## Caenorhabditis elegans col-139 (COLlagen)

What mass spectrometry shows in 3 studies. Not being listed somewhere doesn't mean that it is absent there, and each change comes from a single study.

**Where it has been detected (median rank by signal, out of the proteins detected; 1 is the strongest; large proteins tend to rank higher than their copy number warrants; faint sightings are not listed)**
* young adult — no. 3200 of 4900 (1 study)

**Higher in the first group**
* GCN1 mutant vs wild type, young, in polysome fraction of Caenorhabditis elegans: quantified only in GCN1 young (n=3)

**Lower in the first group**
* cisplatin (300 ug/ml, 6 h) vs untreated, in 1-day-old adult Caenorhabditis elegans wild-type worms: 2.4× (n=4)
* cisplatin (300 ug/ml, 6 h) vs untreated, in sek-1 mutants, in 1-day-old adult Caenorhabditis elegans sek-1 mutant worms: 2.4× (n=4)